Vibrio cholerae ΔvcdRP expressing the VcdP small protein, stationary phase, central metabolites

VcdP is a 29-amino-acid protein encoded within the dual-function small RNA VcdRP. It binds citrate synthase (GltA) and increases its activity. A vcdRP deletion strain expressing VcdP alone from a plasmid was compared with the deletion carrying an empty plasmid after overnight growth in LB, and glycolytic and citric acid cycle intermediates were measured by targeted LC-MS.

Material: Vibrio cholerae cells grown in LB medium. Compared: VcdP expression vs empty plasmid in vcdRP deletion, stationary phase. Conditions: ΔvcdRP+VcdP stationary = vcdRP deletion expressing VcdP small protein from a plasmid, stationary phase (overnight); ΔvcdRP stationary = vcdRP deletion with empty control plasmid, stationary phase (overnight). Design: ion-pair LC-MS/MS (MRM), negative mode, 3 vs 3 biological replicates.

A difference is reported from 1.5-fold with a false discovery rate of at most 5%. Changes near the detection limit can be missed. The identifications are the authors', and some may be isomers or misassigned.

Of 18 compounds tested, 1 was higher and none lower in “ΔvcdRP+VcdP stationary” than in “ΔvcdRP stationary”.

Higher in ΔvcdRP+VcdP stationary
• Glutamic acid  4.4-fold, 3/3 agree

Glutamate, which is made from the citric acid cycle intermediate 2-oxoglutarate, rises in stationary cells expressing VcdP. The strain expressing full-length VcdRP, which also produces VcdP, does not show this rise, and neither does a gltA deletion expressing VcdP.